== SPP381 – Pre-mRNA-splicing factor SPP381, Saccharomyces cerevisiae [P38282] ==

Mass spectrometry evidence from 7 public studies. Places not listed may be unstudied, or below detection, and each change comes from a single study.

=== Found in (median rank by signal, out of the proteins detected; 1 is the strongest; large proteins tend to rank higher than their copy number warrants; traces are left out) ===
cultured cells — rank 2500 of 3800 (6 studies, 1400 to 2800)

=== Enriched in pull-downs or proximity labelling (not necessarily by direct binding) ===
anti-GFP pull-downs from Saccharomyces cerevisiae cells expressing GFP or GFP-Sgt1; GFP-Sgt1 pull-down vs GFP alone, at 30 °C: 2.7-fold (n=4)
anti-GFP pull-downs from Saccharomyces cerevisiae cells expressing GFP or GFP-Sgt1; GFP-Sgt1 pull-down vs GFP alone, after heat shock at 42 °C for 30 min: 3.3-fold (n=4)